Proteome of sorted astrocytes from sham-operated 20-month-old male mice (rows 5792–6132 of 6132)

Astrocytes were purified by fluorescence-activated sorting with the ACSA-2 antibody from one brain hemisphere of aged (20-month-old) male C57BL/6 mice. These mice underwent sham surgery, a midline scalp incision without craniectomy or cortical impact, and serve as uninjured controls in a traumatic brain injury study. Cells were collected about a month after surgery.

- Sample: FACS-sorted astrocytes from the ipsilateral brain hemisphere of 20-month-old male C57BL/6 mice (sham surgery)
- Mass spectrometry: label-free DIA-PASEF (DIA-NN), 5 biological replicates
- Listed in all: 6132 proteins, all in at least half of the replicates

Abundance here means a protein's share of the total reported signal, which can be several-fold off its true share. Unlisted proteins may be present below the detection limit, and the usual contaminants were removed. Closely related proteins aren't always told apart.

Rank	Symbol	Description	Abundance (ppm)	Seen in
5792	Fsbp	Fibrinogen silencer-binding protein	6.5	4/5
5793	Pigo	GPI ethanolamine phosphate transferase 3, catalytic subunit	6.5	4/5
5794	Znf574	Zinc finger protein 574	6.5	3/5
5795	Mast4	Microtubule-associated serine/threonine-protein kinase 4	6.5	4/5
5796	Dcn	Decorin	6.4	3/5
5797	Crybb1	Beta-crystallin B1	6.4	3/5
5798	Bbs2	BBSome complex member BBS2	6.4	4/5
5799	Dhcr24	Delta(24)-sterol reductase	6.4	4/5
5800	Idua	Alpha-L-iduronidase	6.4	4/5
5801	Nol9	Polynucleotide 5'-hydroxyl-kinase NOL9	6.4	4/5
5802	Cybc1	Cytochrome b-245 chaperone 1	6.3	4/5
5803	Pusl1	tRNA pseudouridine synthase-like 1	6.3	3/5
5804	Ripk2	Receptor-interacting serine/threonine-protein kinase 2	6.3	4/5
5805	Atg9a	Autophagy-related protein 9A	6.3	4/5
5806	Trmt10c	tRNA methyltransferase 10 homolog C	6.3	4/5
5807	Gprasp1	G-protein coupled receptor-associated sorting protein 1	6.3	4/5
5808	Impdh1	Inosine-5'-monophosphate dehydrogenase 1	6.3	4/5
5809	Tbck	TBC domain-containing protein kinase-like protein	6.3	4/5
5810	Msto1	Protein misato homolog 1	6.3	3/5
5811	Gan	Gigaxonin	6.3	4/5
5812	Riok3	Serine/threonine-protein kinase RIO3	6.3	3/5
5813	Rnf31	E3 ubiquitin-protein ligase RNF31	6.3	4/5
5814	Lrrc23	Leucine-rich repeat-containing protein 23	6.3	4/5
5815	Tarbp2	RISC-loading complex subunit TARBP2	6.3	3/5
5816	Itih5	Inter-alpha-trypsin inhibitor heavy chain H5	6.2	3/5
5817	Pxmp4	Peroxisomal membrane protein 4	6.2	4/5
5818	Itgam	Integrin alpha-M	6.2	4/5
5819	Ankrd17	Ankyrin repeat domain-containing protein 17	6.2	4/5
5820	Serpina1b	Alpha-1-antitrypsin 1-2	6.2	3/5
5821	Gdap1l1	Ganglioside-induced differentiation-associated protein 1-like 1	6.2	4/5
5822	Hectd3	E3 ubiquitin-protein ligase HECTD3	6.2	4/5
5823	Gucy1a1	Guanylate cyclase soluble subunit alpha-1	6.2	3/5
5824	Fabp4	Fatty acid-binding protein, adipocyte	6.2	3/5
5825	Stx2	Syntaxin-2	6.2	3/5
5826	Sde2	Splicing regulator SDE2	6.2	4/5
5827	Kng1	Kininogen-1	6.2	3/5
5828	Acacb	Acetyl-CoA carboxylase 2	6.2	4/5
5829	Lin54	Protein lin-54 homolog	6.2	4/5
5830	Pars2	Probable proline--tRNA ligase, mitochondrial	6.1	4/5
5831	Pycard	Apoptosis-associated speck-like protein containing a CARD	6.1	3/5
5832	Otof	Otoferlin	6.1	4/5
5833	Lin37	Protein lin-37 homolog	6.1	3/5
5834	Metap1d	Methionine aminopeptidase 1D, mitochondrial	6.1	3/5
5835	Setdb2	Histone-lysine N-methyltransferase SETDB2	6.1	4/5
5836	Mrpl15	Large ribosomal subunit protein uL15m	6	4/5
5837	Cep83	Centrosomal protein of 83 kDa	6	4/5
5838	Mettl16	RNA N(6)-adenosine-methyltransferase METTL16	6	3/5
5839	Slc4a8	Electroneutral sodium bicarbonate exchanger 1	6	4/5
5840	Adipoq	Adiponectin	6	3/5
5841	Fam13c	Protein FAM13C	6	4/5
5842	Smyd5	Protein-lysine N-trimethyltransferase SMYD5	6	3/5
5843	Pcdh10	Protocadherin 10	6	3/5
5844	Pde8a	High affinity cAMP-specific and IBMX-insensitive 3',5'-cyclic phosphodiesterase 8A	5.9	3/5
5845	Ifitm2	Interferon-induced transmembrane protein 2	5.9	3/5
5846	Otud4	OTU domain-containing protein 4	5.9	5/5
5847	Gse1	Genetic suppressor element 1	5.9	4/5
5848	Abcd1	ATP-binding cassette sub-family D member 1	5.9	3/5
5849	Odad2	Outer dynein arm-docking complex subunit 2	5.8	4/5
5850	Lsr	Lipolysis-stimulated lipoprotein receptor	5.8	3/5
5851	Mpp3	MAGUK p55 subfamily member 3	5.8	3/5
5852	Pcgf1	Polycomb group RING finger protein 1	5.8	4/5
5853	Rpia	Ribose-5-phosphate isomerase	5.8	4/5
5854	Znf608	Zinc finger protein 608	5.8	4/5
5855	Dtx3l	E3 ubiquitin-protein ligase DTX3L	5.8	3/5
5856	Micall1	MICAL-like protein 1	5.8	3/5
5857	Ggcx	Vitamin K-dependent gamma-carboxylase	5.7	4/5
5858	Stat2	Signal transducer and activator of transcription 2	5.7	4/5
5859	Ddx54	ATP-dependent RNA helicase DDX54	5.7	4/5
5860	Cdhr4	Cadherin-related family member 4	5.7	3/5
5861	Bap1	Ubiquitin carboxyl-terminal hydrolase BAP1	5.7	3/5
5862	Gnpat	Dihydroxyacetone phosphate acyltransferase	5.7	4/5
5863	Plekha2	Pleckstrin homology domain-containing family A member 2	5.7	4/5
5864	Ep300	Histone acetyltransferase p300	5.7	4/5
5865	P2rx7	P2X purinoceptor 7	5.7	4/5
5866	Casp9	Caspase-9	5.7	4/5
5867	Cdh10	Cadherin-10	5.7	4/5
5868	Cwf19l2	CWF19-like protein 2	5.7	3/5
5869	Mrps5	Small ribosomal subunit protein uS5m	5.6	3/5
5870	Tchp	Trichoplein keratin filament-binding protein	5.6	4/5
5871	Col6a1	Collagen alpha-1(VI) chain	5.6	3/5
5872	Dipk2a	Divergent protein kinase domain 2A	5.6	4/5
5873	Nsrp1	Nuclear speckle splicing regulatory protein 1	5.6	3/5
5874	Kcnab2	Voltage-gated potassium channel subunit beta-2	5.6	4/5
5875	Ldb1	LIM domain-binding protein 1	5.6	5/5
5876	Myd88	Myeloid differentiation primary response protein MyD88	5.6	3/5
5877	Haus1	HAUS augmin-like complex subunit 1	5.6	4/5
5878	Elac1	Zinc phosphodiesterase ELAC protein 1	5.5	4/5
5879	Imp4	U3 small nucleolar ribonucleoprotein protein IMP4	5.5	3/5
5880	Map7d3	MAP7 domain-containing protein 3	5.5	4/5
5881	Agr3	Anterior gradient protein 3	5.5	3/5
5882	Ankmy2	Ankyrin repeat and MYND domain-containing protein 2	5.5	4/5
5883	Cnot8	CCR4-NOT transcription complex subunit 8	5.5	4/5
5884	Rex1bd	Required for excision 1-B domain-containing protein	5.5	3/5
5885	Ghdc	GH3 domain-containing protein	5.5	3/5
5886	Abcc2	ATP-binding cassette sub-family C member 2	5.5	3/5
5887	Habp4	Intracellular hyaluronan-binding protein 4	5.5	3/5
5888	Spcs1	Signal peptidase complex subunit 1	5.5	3/5
5889	Thrsp	Thyroid hormone-inducible hepatic protein	5.5	3/5
5890	Rph3a	Rabphilin-3A	5.5	3/5
5891	Ifi47	GTP-binding protein	5.5	3/5
5892	Srp19	Signal recognition particle 19 kDa protein	5.5	3/5
5893	Abca7	ATP-binding cassette sub-family A member 7	5.5	4/5
5894	Wdr41	WD repeat-containing protein 41	5.5	4/5
5895	Gipc1	PDZ domain-containing protein GIPC1	5.4	3/5
5896	Bicral	BRD4-interacting chromatin-remodeling complex-associated protein-like	5.4	4/5
5897	Atxn3	Ataxin-3	5.4	3/5
5898	Uxt	Protein UXT	5.4	3/5
5899	Wdr46	WD repeat-containing protein 46	5.4	3/5
5900	Brix1	Ribosome biogenesis protein BRX1 homolog	5.4	4/5
5901	Fcgr2	Low affinity immunoglobulin gamma Fc region receptor II	5.4	4/5
5902	Slc25a24	Mitochondrial adenyl nucleotide antiporter SLC25A24	5.4	4/5
5903	Nme9	Thioredoxin domain-containing protein 6	5.3	3/5
5904	Atg12	Ubiquitin-like protein ATG12	5.3	4/5
5905	Mbd1	Methyl-CpG-binding domain protein 1	5.3	4/5
5906	Ppan	Suppressor of SWI4 1 homolog	5.3	3/5
5907	Tcf25	Ribosome quality control complex subunit TCF25	5.3	3/5
5908	Dock5	Dedicator of cytokinesis protein 5	5.3	3/5
5909	Pomp	Proteasome maturation protein	5.2	4/5
5910	Mphosph6	M-phase phosphoprotein 6	5.2	3/5
5911	Wdfy3	WD repeat and FYVE domain-containing protein 3	5.2	4/5
5912	Nova2	RNA-binding protein Nova-2	5.2	3/5
5913	Ormdl2	ORM1-like protein 2	5.2	3/5
5914	Taf13	Transcription initiation factor TFIID subunit 13	5.2	4/5
5915	Rsrp1	Arginine/serine-rich protein 1	5.2	3/5
5916	Epc1	Enhancer of polycomb homolog 1	5.2	4/5
5917	Ehd2	EH domain-containing protein 2	5.2	3/5
5918	Magi3	Membrane-associated guanylate kinase, WW and PDZ domain-containing protein 3	5.2	3/5
5919	Gdpd2	Glycerophosphoinositol inositolphosphodiesterase GDPD2	5.2	4/5
5920	Prox1	Prospero homeobox protein 1	5.1	3/5
5921	Pdk4	[Pyruvate dehydrogenase (acetyl-transferring)] kinase isozyme 4, mitochondrial	5.1	3/5
5922	Dhx35	Probable ATP-dependent RNA helicase DHX35	5.1	4/5
5923	E2f3	Transcription factor E2F3	5.1	3/5
5924	Irs1	Insulin receptor substrate 1	5.1	4/5
5925	Spice1	Spindle and centriole-associated protein 1	5.1	3/5
5926	Hpgd	15-hydroxyprostaglandin dehydrogenase [NAD(+)]	5	3/5
5927	Ankrd40	Ankyrin repeat domain-containing protein 40	5	4/5
5928	Irf9	Interferon regulatory factor 9	5	4/5
5929	Irak1	Interleukin-1 receptor-associated kinase 1	5	3/5
5930	Fer	Tyrosine-protein kinase Fer	5	4/5
5931	Nat10	RNA cytidine acetyltransferase	5	3/5
5932	Wnt7b	Protein Wnt-7b	5	4/5
5933	Mblac1	Metallo-beta-lactamase domain-containing protein 1	5	4/5
5934	Kat2b	Histone acetyltransferase KAT2B	5	4/5
5935	Tlr3	Toll-like receptor 3	5	3/5
5936	Serpina3n	Serine protease inhibitor A3N	5	3/5
5937	Cert1	Ceramide transfer protein	5	3/5
5938	C2cd2l	Phospholipid transfer protein C2CD2L	4.9	3/5
5939	Itsn2	Intersectin-2	4.9	4/5
5940	Cdk4	Cyclin-dependent kinase 4	4.9	4/5
5941	Gcnt4	Beta-1,3-galactosyl-O-glycosyl-glycoprotein beta-1,6-N-acetylglucosaminyltransferase 4	4.9	3/5
5942	Kiaa2013	Uncharacterized protein KIAA2013	4.9	4/5
5943	Yipf6	Protein YIPF6	4.9	4/5
5944	Ccdc170	Coiled-coil domain containing 170	4.9	3/5
5945	Hrh1	Histamine H1 receptor	4.9	3/5
5946	E2f5	Transcription factor E2F5	4.9	3/5
5947	Zcchc18	Zinc finger CCHC domain-containing protein 18	4.9	3/5
5948	Slc4a7	Sodium bicarbonate cotransporter 3	4.9	3/5
5949	Lrmda	Leucine-rich melanocyte differentiation-associated protein	4.9	3/5
5950	Kri1	Protein KRI1 homolog	4.9	3/5
5951	Tnc	Tenascin	4.9	3/5
5952	Mindy3	Ubiquitin carboxyl-terminal hydrolase MINDY-3	4.8	4/5
5953	Slco1a6	Solute carrier organic anion transporter family member 1A6	4.8	4/5
5954	Nfkb2	Nuclear factor NF-kappa-B p100 subunit	4.8	4/5
5955	Cav2	Caveolin-2	4.8	3/5
5956	Ifnar2	Interferon alpha/beta receptor 2	4.8	4/5
5957	Ank2	Ankyrin-2	4.8	3/5
5958	Camkk1	Calcium/calmodulin-dependent protein kinase kinase 1	4.8	3/5
5959	Smpd3	Sphingomyelin phosphodiesterase 3	4.8	3/5
5960	Fbln5	Fibulin-5	4.7	3/5
5961	Uri1	Unconventional prefoldin RPB5 interactor	4.7	3/5
5962	Dnai4	Dynein axonemal intermediate chain 4	4.7	4/5
5963	Guf1	Translation factor Guf1, mitochondrial	4.7	3/5
5964	Gpn1	GPN-loop GTPase 1	4.7	3/5
5965	Plekha1	Pleckstrin homology domain-containing family A member 1	4.7	3/5
5966	Igkc	Immunoglobulin kappa constant	4.7	3/5
5967	Cfap161	Cilia- and flagella-associated protein 161	4.7	3/5
5968	Cep95	Centrosomal protein of 95 kDa	4.7	4/5
5969	Rrp15	RRP15-like protein	4.7	3/5
5970	Aspg	60 kDa lysophospholipase	4.7	3/5
5971	Slc8a2	Sodium/calcium exchanger 2	4.7	3/5
5972	Ptprf	Receptor-type tyrosine-protein phosphatase F	4.7	3/5
5973	Tmem126b	Complex I assembly factor TMEM126B, mitochondrial	4.7	3/5
5974	Pde1b	Dual specificity calcium/calmodulin-dependent 3',5'-cyclic nucleotide phosphodiesterase 1B	4.7	3/5
5975	Prrc2b	Protein PRRC2B	4.7	3/5
5976	Adam11	Disintegrin and metalloproteinase domain-containing protein 11	4.7	4/5
5977	Atg2b	Autophagy-related protein 2 homolog B	4.7	4/5
5978	Ubn2	Ubinuclein-2	4.6	3/5
5979	Gad1	Glutamate decarboxylase 1	4.6	3/5
5980	Spata6	Spermatogenesis-associated protein 6	4.6	3/5
5981	Parp9	Protein mono-ADP-ribosyltransferase PARP9	4.6	3/5
5982	Tcf12	Transcription factor 12	4.6	3/5
5983	Gramd2b	GRAM domain-containing protein 2B	4.6	4/5
5984	Mkln1	Muskelin	4.6	4/5
5985	Rnf11	RING finger protein 11	4.6	3/5
5986	Akap1	A-kinase anchor protein 1, mitochondrial	4.5	4/5
5987	Nop14	Nucleolar protein 14	4.5	3/5
5988	Sipa1l2	Signal-induced proliferation-associated 1-like protein 2	4.5	4/5
5989	Arfgap3	ADP-ribosylation factor GTPase-activating protein 3	4.5	3/5
5990	Pde9a	High affinity cGMP-specific 3',5'-cyclic phosphodiesterase 9A	4.5	3/5
5991	Bmpr2	Bone morphogenetic protein receptor type-2	4.5	4/5
5992	Sphk2	Sphingosine kinase 2	4.4	4/5
5993	Heatr5b	HEAT repeat-containing protein 5B	4.4	3/5
5994	Arrb2	Beta-arrestin-2	4.4	4/5
5995	Als2cl	ALS2 C-terminal-like protein	4.4	4/5
5996	Ap5z1	AP-5 complex subunit zeta-1	4.4	4/5
5997	Rab3ip	Rab-3A-interacting protein	4.4	4/5
5998	Slc67a1	Solute carrier family 22 member 18	4.4	3/5
5999	Sp100	Nuclear autoantigen Sp-100	4.4	3/5
6000	Snx32	Sorting nexin-32	4.4	4/5
6001	Polr3d	DNA-directed RNA polymerase III subunit RPC4	4.4	3/5
6002	Zbtb7a	Zinc finger and BTB domain-containing protein 7A	4.4	3/5
6003	Rnf170	E3 ubiquitin-protein ligase RNF170	4.4	4/5
6004	R3hdm1	R3H domain containing 1	4.3	3/5
6005	Cabin1	Calcineurin-binding protein cabin-1	4.3	4/5
6006	Iqcb1	IQ calmodulin-binding motif-containing protein 1	4.3	3/5
6007	Akap11	A kinase anchor protein 11	4.3	3/5
6008	Armc3	Armadillo repeat-containing protein 3	4.3	4/5
6009	Pex6	Peroxisomal ATPase PEX6	4.3	3/5
6010	Hdac10	Polyamine deacetylase HDAC10	4.3	3/5
6011	Clip3	CAP-Gly domain-containing linker protein 3	4.2	4/5
6012	Kxd1	KxDL motif-containing protein 1	4.2	3/5
6013	Pias2	E3 SUMO-protein ligase PIAS2	4.2	3/5
6014	Snx14	Sorting nexin-14	4.2	3/5
6015	Trmu	Mitochondrial tRNA-specific 2-thiouridylase 1	4.2	3/5
6016	Polr3b	DNA-directed RNA polymerase III subunit RPC2	4.2	3/5
6017	Traf3	TNF receptor-associated factor 3	4.2	3/5
6018	Tuba1c	Tubulin alpha-1C chain	4.2	3/5
6019	Jade2	E3 ubiquitin-protein ligase Jade-2	4.2	3/5
6020	B9d1	B9 domain-containing protein 1	4.1	3/5
6021	Zfand1	AN1-type zinc finger protein 1	4.1	3/5
6022	Lmbrd1	Lysosomal cobalamin transport escort protein LMBD1	4.1	3/5
6023	Pdcd7	Programmed cell death protein 7	4.1	4/5
6024	Rgs3	Regulator of G-protein signaling 3	4.1	3/5
6025	Cimip2b	Ciliary microtubule inner protein 2B	4.1	3/5
6026	Cfap74	Cilia- and flagella-associated protein 74	4.1	3/5
6027	Clk3	Dual specificity protein kinase CLK3	4	3/5
6028	Cbfb	Core-binding factor subunit beta	4	4/5
6029	Parg	Poly(ADP-ribose) glycohydrolase	4	3/5
6030	Sema4b	Semaphorin-4B	4	4/5
6031	Recql	ATP-dependent DNA helicase Q1	4	4/5
6032	Ikbkb	Inhibitor of nuclear factor kappa-B kinase subunit beta	4	3/5
6033	Abca6	ATP-binding cassette sub-family A member 6	4	3/5
6034	Sirt6	NAD-dependent protein deacylase sirtuin-6	4	3/5
6035	Mycbp2	E3 ubiquitin-protein ligase MYCBP2	3.9	3/5
6036	Dpy19l1	Protein C-mannosyl-transferase DPY19L1	3.9	4/5
6037	Myof	Myoferlin	3.9	3/5
6038	Plcd3	1-phosphatidylinositol 4,5-bisphosphate phosphodiesterase delta-3	3.9	3/5
6039	Cep41	Centrosomal protein of 41 kDa	3.9	4/5
6040	Tbc1d7	TBC1 domain family member 7	3.9	4/5
6041	Kat5	Histone acetyltransferase KAT5	3.9	3/5
6042	Cpt1c	Palmitoyl thioesterase CPT1C	3.9	3/5
6043	Lmo7	LIM domain only 7	3.9	3/5
6044	Dysf	Dysferlin	3.8	3/5
6045	Vhl	von Hippel-Lindau disease tumor suppressor	3.8	3/5
6046	Thbs1	Thrombospondin-1	3.8	3/5
6047	Abl2	Tyrosine-protein kinase ABL2	3.8	4/5
6048	Col4a1	Collagen alpha-1(IV) chain	3.8	3/5
6049	Hmg20b	SWI/SNF-related matrix-associated actin-dependent regulator of chromatin subfamily E member 1-related	3.7	3/5
6050	Pf4	Platelet factor 4	3.7	3/5
6051	Traf7	E3 ubiquitin-protein ligase TRAF7	3.7	3/5
6052	Miga1	Mitoguardin 1	3.6	4/5
6053	Ankrd49	Ankyrin repeat domain-containing protein 49	3.6	3/5
6054	Nsun6	tRNA (cytosine(72)-C(5))-methyltransferase NSUN6	3.6	3/5
6055	Naa20	N-alpha-acetyltransferase 20	3.6	3/5
6056	Taf9	Transcription initiation factor TFIID subunit 9	3.6	3/5
6057	Fkbpl	FK506-binding protein-like	3.6	3/5
6058	Cep78	Centrosomal protein of 78 kDa	3.6	4/5
6059	Dennd11	DENN domain-containing protein 11	3.6	3/5
6060	Tap2	Antigen peptide transporter 2	3.6	3/5
6061	Znf423	Zinc finger protein 423	3.5	3/5
6062	P2rx4	P2X purinoceptor 4	3.5	4/5
6063	Ferry3	FERRY endosomal RAB5 effector complex subunit 3	3.5	3/5
6064	Pex1	Peroxisomal ATPase PEX1	3.5	3/5
6065	Cog1	Conserved oligomeric Golgi complex subunit 1	3.5	3/5
6066	Hfe	Hereditary hemochromatosis protein homolog	3.5	4/5
6067	Serpinb6b	Serine (or cysteine) peptidase inhibitor, clade B, member 6b	3.4	4/5
6068	Dennd6a	Protein DENND6A	3.4	4/5
6069	Pnma8b	PNMA family member 8B	3.4	3/5
6070	Qsox1	Sulfhydryl oxidase 1	3.4	3/5
6071	Q9CWB7	Glutaredoxin-like protein C5orf63 homolog	3.4	3/5
6072	Zc2hc1a	Zinc finger C2HC domain-containing protein 1A	3.4	3/5
6073	Dnajc30	DnaJ homolog subfamily C member 30, mitochondrial	3.4	4/5
6074	Ppfibp1	Liprin-beta-1	3.4	3/5
6075	Lfng	Beta-1,3-N-acetylglucosaminyltransferase lunatic fringe	3.4	3/5
6076	Rpusd2	Pseudouridylate synthase RPUSD2	3.4	3/5
6077	Scnm1	Sodium channel modifier 1	3.3	3/5
6078	Ankrd45	Ankyrin repeat domain-containing protein 45	3.3	3/5
6079	Carnmt1	Carnosine N-methyltransferase	3.3	3/5
6080	Arap2	Arf-GAP with Rho-GAP domain, ANK repeat and PH domain-containing protein 2	3.3	3/5
6081	Plekha6	Pleckstrin homology domain-containing family A member 6	3.2	3/5
6082	Icam1	Intercellular adhesion molecule 1	3.2	3/5
6083	Lrrc36	Leucine-rich repeat-containing protein 36	3.2	3/5
6084	Tdrp	Testis development-related protein	3.2	3/5
6085	Igf1r	Insulin-like growth factor 1 receptor	3.1	3/5
6086	Acnat1	Acyl-coenzyme A amino acid N-acyltransferase 1	3.1	3/5
6087	Nrbp1	Nuclear receptor-binding protein	3.1	3/5
6088	Efr3a	Protein EFR3 homolog A	3.1	3/5
6089	Ehbp1	EH domain-binding protein 1	3.1	3/5
6090	Rint1	RAD50-interacting protein 1	3	3/5
6091	Znf598	E3 ubiquitin-protein ligase ZNF598	3	3/5
6092	Cipc	CLOCK-interacting pacemaker	3	3/5
6093	Rpap1	RNA polymerase II-associated protein 1	2.9	4/5
6094	Aptx	Aprataxin	2.9	3/5
6095	Mcam	Cell surface glycoprotein MUC18	2.9	3/5
6096	Chd1l	Chromodomain-helicase-DNA-binding protein 1-like	2.9	4/5
6097	Wrap53	Telomerase Cajal body protein 1	2.8	3/5
6098	Ankrd11	Ankyrin repeat domain-containing protein 11	2.8	3/5
6099	Tmem62	Transmembrane protein 62	2.8	3/5
6100	Slc25a44	Solute carrier family 25 member 44	2.8	3/5
6101	Pold3	DNA polymerase delta subunit 3	2.7	3/5
6102	Lyst	Lysosomal-trafficking regulator	2.7	3/5
6103	Setd1b	Histone-lysine N-methyltransferase SETD1B	2.7	3/5
6104	Pmvk	Phosphomevalonate kinase	2.7	3/5
6105	Wdr55	WD repeat-containing protein 55	2.6	3/5
6106	Pid1	PTB-containing, cubilin and LRP1-interacting protein	2.5	3/5
6107	Nhlrc1	E3 ubiquitin-protein ligase NHLRC1	2.4	4/5
6108	Fcgbp	Mucin-2	2.4	3/5
6109	Taf3	Transcription initiation factor TFIID subunit 3	2.4	3/5
6110	Ofd1	Centriole and centriolar satellite protein OFD1	2.4	4/5
6111	Dcp1a	mRNA-decapping enzyme 1A	2.3	3/5
6112	Mmtag2	Multiple myeloma tumor-associated protein 2 homolog	2.2	3/5
6113	Top3b	DNA topoisomerase 3-beta-1	2.2	3/5
6114	St3gal5	Lactosylceramide alpha-2,3-sialyltransferase	2.2	3/5
6115	Ptcd1	Pentatricopeptide repeat-containing protein 1, mitochondrial	2.2	3/5
6116	Noc3l	Nucleolar complex protein 3 homolog	2.2	3/5
6117	Higd1a	HIG1 domain family member 1A, mitochondrial	2.1	4/5
6118	Gm7694	Predicted gene 7694	2.1	3/5
6119	Pgam5	Serine/threonine-protein phosphatase PGAM5, mitochondrial	2.1	3/5
6120	Ercc3	General transcription and DNA repair factor IIH helicase/translocase subunit XPB	2.1	3/5
6121	Clcn4	H(+)/Cl(-) exchange transporter 4	2.1	3/5
6122	Nudt8	Mitochondrial coenzyme A diphosphatase NUDT8	2.1	3/5
6123	Slc26a6	Solute carrier family 26 member 6	2	3/5
6124	Vezt	Vezatin	2	3/5
6125	Gucy1a2	Guanylate cyclase soluble subunit alpha-2	2	3/5
6126	Plcb4	1-phosphatidylinositol 4,5-bisphosphate phosphodiesterase	1.9	4/5
6127	Drc3	Dynein regulatory complex subunit 3	1.9	3/5
6128	Galt	Galactose-1-phosphate uridylyltransferase	1.9	3/5
6129	Mthfd2l	Bifunctional methylenetetrahydrofolate dehydrogenase/cyclohydrolase 2, mitochondrial	1.9	3/5
6130	Rpp40	Ribonuclease P protein subunit p40	1.9	3/5
6131	Meltf	Melanotransferrin	1.6	3/5
6132	Dnmt3a	DNA (cytosine-5)-methyltransferase 3A	1.3	3/5